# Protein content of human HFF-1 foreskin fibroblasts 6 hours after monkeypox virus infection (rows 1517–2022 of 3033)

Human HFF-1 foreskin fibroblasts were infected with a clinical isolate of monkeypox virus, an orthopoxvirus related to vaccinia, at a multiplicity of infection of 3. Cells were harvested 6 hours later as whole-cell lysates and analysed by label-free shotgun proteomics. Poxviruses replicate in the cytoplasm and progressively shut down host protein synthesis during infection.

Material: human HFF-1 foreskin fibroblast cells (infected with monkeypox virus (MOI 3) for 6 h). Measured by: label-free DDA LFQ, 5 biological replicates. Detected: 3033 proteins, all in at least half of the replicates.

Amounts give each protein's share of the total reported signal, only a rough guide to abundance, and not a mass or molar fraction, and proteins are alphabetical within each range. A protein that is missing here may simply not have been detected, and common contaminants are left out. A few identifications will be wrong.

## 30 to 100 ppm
AAAS; AASDHPPT; ABCD3; ABCF2; ABCF3; ABHD12; ABI1; ACAA1; ACACA; ACAP2; ACIN1.
ACOT7; ACOT9; ACTL6A; ADD1; ADGRE5; AFAP1; AHCYL1; AIMP2; AIP; AK2; AKT1.
ALDH16A1; ALDH2; ANO6; ANTXR1; AP1G1; AP2S1; APP; ARF6; ARFGAP1; ARFGAP3; ARHGAP17.
ARL6IP1; ARMCX3; ARSB; ATG3; ATL2; ATP13A1; ATP6V1C1; ATP6V1H; ATXN10; B3GLCT; BAG6.
BCAP29; BCL2L2; BGN; BID; BLMH; BPNT1; BRIX1; BYSL; C11orf68; C1orf198; CASK.
CBX5; CCAR1; CCDC93; CD248; CD276; CD68; CDC42BPA; CDH13; CDH2; CDIPT; CDK5RAP3.
CELF1; CHAMP1; CHID1; CHORDC1; CHP1; CHTOP; CLIP1; CLIP2; CLNS1A; CLPTM1L; CMBL.
CNPY3; COL4A1; COL7A1; COMMD9; COPS3; COPS6; COX6B1; CPOX; CRIM1; CRKL; CSK.
CTTNBP2NL; CUL1; CUL3; CYB5R1; CYBRD1; CYC1; CYRIB; DAP3; DCTD; DCTN6; DCUN1D1.
DDAH1; DDAH2; DDX19A; DDX21; DDX23; DDX42; DERL1; DGKA; DHCR24; DKC1; DLG1.
DNAJB4; DNAJC10; DNAJC7; DRG1; DST; DUSP3; EBP; ECI1; ECPAS; EFHD1; EFL1.
EIF2B3; EIF4G3; EMC2; EMILIN1; ENOPH1; ENPP1; EPHA2; EPN1; EPS15; EPS8; ERAP1.
ERC1; ERGIC3; ESYT2; EXOC1; EXOC3; EXOC7; FABP5; FADS2; FAHD2A/FAHD2B; FAM50A; FAM98A.
FARP1; FBLN2; FBN1; FEN1; FGF2; FHIP2A; FIS1; FKBP11; FKBP15; FNDC3A; FNDC3B.
FOSL1; FXR2; FYCO1; GALK1; GATD3; GBF1; GDI1; GEMIN5; GGH; GIT2; GJA1.
GLTP; GNA11; GNG5; GNL3; GOLGA2; GOLGA3; GPATCH8; GPD2; GPSM1; GRB2; GRPEL1.
GSTT1; GTPBP4; GULP1; H1-0; H1-5; H6PD; HAT1; HDAC1; HDAC2; HDGFL2; HECTD1.
HIBADH; HM13; HMBS; HMGCL; HMOX2; HS1BP3; HSDL2; HSPB7; HSPG2; IAH1; ICAM1.
IDH3A; IDH3B; IFI16; IGFBP7; ILVBL; IPO4; IRGQ; ITSN1; KDELR3; KPNA1; KRT7.
LACTB; LAMB2; LEMD3; LETM1; LGALS3BP; LIMK2; LIPA; LMCD1; LPCAT2; LPXN; LRRC15.
LRRFIP2; LSS; LUZP1; M6PR; MAN2A1; MAPK3; MAPRE3; MCTS1; MGAT1; MGMT; MIA3.
MMP2; MOB1A/MOB1B; MOV10; MPZL1; MRE11; MRTO4; MTA2; MTHFD1L; MTREX; MTX1; MTX2.
MYO18A; MYO1E; MYO9B; NAE1; NAPG; NCEH1; NCKAP1; NCOA4; NCSTN; NDUFA6; NDUFA9.
NDUFB5; NDUFB7; NDUFB9; NDUFS2; NEK9; NELFB; NFKB1; NFKB2; NIBAN1; NIPSNAP1; NIT2.
NOP2; NOP56; NOP58; NUDCD1; NUP107; NUP133; NUP155; NUP188; NUP205; NUP54; NXN.
OGT; OPA1; OSBP; OSBPL3; OSBPL8; OVCA2; P3H4; PARP4; PBXIP1; PCK2; PCOLCE.
PDAP1; PDGFRA; PDHB; PDXDC1; PEF1; PHF5A; PHLDB1; PI4K2A; PLAA; PLBD2; PLCB3.
PLD3; PLPBP; PML; PMM2; PMPCB; PNN; PNPLA6; POFUT2; POLDIP3; POLR2B; PPID.
PPIL3; PPP1R12C; PPP1R9B; PPP2R2A; PPP6R3; PREB; PREP; PRKAA1; PRKRA; PRMT5; PRPF4.
PRPSAP2; PRRC2A; PSMB8; PSMD10; PTGR1; PTPN12; PTPN23; PUF60; PUM3; PURA; PWP1.
PYGL; QDPR; QKI; QPRT; RAB11FIP5; RAB18; RAB3GAP1; RAB3GAP2; RAD50; RAE1; RANBP2.
RASA1; RASA3; RBM10; RBM12; RBM25; RBM26; RBPMS; RDH11; RECK; RELA; RFTN1.
RND3; RRAS2; RRM1; RRM2; RRP12; RSL1D1; RUFY1; SACM1L; SAFB; SAFB2; SAMM50.
SAR1B; SART1; SCAMP3; SCD5; SCRIB; SCYL1; SDF2; SDHB; SEC16A; SEC23B; SEC23IP.
SEC24A; SEC24B; SEL1L; SEPTIN8; SERPINB2; SF3A2; SF3B5; SF3B6; SFXN3; SGSH; SH3GL1.
SHROOM3; SKIC2; SKIC8; SLC12A4; SLC25A12; SLC2A1; SLC35F6; SLC39A14; SLC39A7; SLC7A5; SLFN5.
SLIRP; SLTM; SMARCC2; SMARCE1; SMC1A; SMC4; SNAP29; SNRNP40; SNRPD1; SNRPG/SNRPGP15; SNTB2.
SNU13; SNW1; SNX4; SOAT1; SORBS3; SP100; SPAG9; SPART; SPECC1L; SRRM1; SRRT.
SRSF10; SRSF9; STAT2; STAT6; STAU1; STK10; STK24; STRN3; STT3B; STX12; STX5.
STXBP1; SUB1; SUCLG2; SUMF2; SUMO1; SUPT5H; SYMPK; SYNE1; SYPL1; TACO1; TAF15.
TAPBP; TBCE; TCERG1; TCIRG1; TCOF1; TECR; THBS2; THOP1; TM9SF4; TMED1; TMED4.
TMEM205; TMEM263; TMTC3; TOLLIP; TOMM40; TOP1; TOP2B; TOR1AIP1; TOR1AIP2; TRAM1; TRAP1.
TRIM25; TRIP10; TRIP11; TRMT112; TSNAX; TTC39C; TTC9C; TTYH3; TUBG1; TXLNA; UBA2.
UBA3; UBE2M; UBE2Z; UBE3C; UBLCP1; UBTF; UFC1; UFD1; UFL1; UQCR10; UQCRB.
UQCRQ; USP15; USP24; USP47; USP7; USP9X; VAPB; VDAC3; VPS11; VPS16; WASHC4.
WASL; WBP11; WDR18; WDR44; XRN2; YKT6; YLPM1; ZC3H15; ZC3HAV1; ZNF207; ZNF326.